Title: Gallus gallus XP_040510923.1, proteasome activator complex subunit 1 isoform X1

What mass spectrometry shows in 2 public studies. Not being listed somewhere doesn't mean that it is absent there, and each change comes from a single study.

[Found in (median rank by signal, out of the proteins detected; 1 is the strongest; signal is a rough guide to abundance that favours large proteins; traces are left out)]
• DF-1 cells (Gallus gallus with Infectious bursal disease virus)	#1300 of 2900 (1 study)
• DF-1 cells	#1300 of 2800 (1 study)
• upper beak epithelium	#1000 of 1500 (1 study)